# Rattus norvegicus Bahd1, Bromo adjacent homology domain containing 1 [D3ZHT3]

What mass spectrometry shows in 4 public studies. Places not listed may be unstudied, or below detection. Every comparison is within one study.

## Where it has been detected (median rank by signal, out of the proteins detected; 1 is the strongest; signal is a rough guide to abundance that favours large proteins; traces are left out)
• INS-1 cells  #3400 of 5000 (1 study)
• INS-1E cells  #5900 of 10000 (1 study)

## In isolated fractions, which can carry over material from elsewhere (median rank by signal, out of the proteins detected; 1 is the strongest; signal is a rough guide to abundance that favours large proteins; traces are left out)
• INS-1E cells, nucleus  #2500 of 9300 (1 study)

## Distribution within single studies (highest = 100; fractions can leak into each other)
• fractions of INS-1E cells: nucleus 100, membranes 30, whole 19, cytoplasm 11

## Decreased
• membrane-enriched fraction of rat L6 myoblast cell line differentiated into myotubes | 3 days of differentiation vs undifferentiated myoblasts | 1.4x (n=3)
• membrane-enriched fraction of rat L6 myoblast cell line differentiated into myotubes | 7-day myotubes vs undifferentiated myoblasts | 1.6x (n=3)

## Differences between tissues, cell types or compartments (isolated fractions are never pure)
• Rattus norvegicus INS-1E cells | nucleus vs total lysate | 5.1x higher (n=3)

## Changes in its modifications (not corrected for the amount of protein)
• S101 phosphorylation (D3ZHT3): differentiated rat L6 myotubes | hyperosmotic stress vs untreated | 1.7x lower (n=3)
• S105 phosphorylation (D3ZHT3): differentiated rat L6 myotubes | hyperosmotic stress vs untreated | 1.7x lower (n=3)